== Uncharacterized protein (A0A0D9S1X2) in Chlorocebus sabaeus ==

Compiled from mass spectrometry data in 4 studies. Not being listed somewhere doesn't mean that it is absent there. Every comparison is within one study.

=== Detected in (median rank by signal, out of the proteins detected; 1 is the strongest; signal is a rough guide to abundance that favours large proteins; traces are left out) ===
COS-7 cells; #2400 of 7900 (1 study)
Vero E6 cells; #3300 of 6100 (1 study)
Vero E6 cells (Chlorocebus sabaeus with Severe acute respiratory syndrome coronavirus 2); #3100 of 4400 (3 studies, 1500 to 3300)